ATP2A2, Calcium-transporting ATPase in Chlorocebus sabaeus

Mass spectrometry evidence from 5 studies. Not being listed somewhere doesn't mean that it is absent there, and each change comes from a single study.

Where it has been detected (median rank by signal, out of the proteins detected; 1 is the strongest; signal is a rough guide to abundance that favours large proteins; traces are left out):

- Vero E6 cells — no. 110 of 5100 (2 studies, 58 to 160)
- Vero E6 cells (Chlorocebus sabaeus with Severe acute respiratory syndrome coronavirus 2) — no. 390 of 4300 (4 studies, 63 to 620)
- COS-7 cells — no. 600 of 7900 (1 study)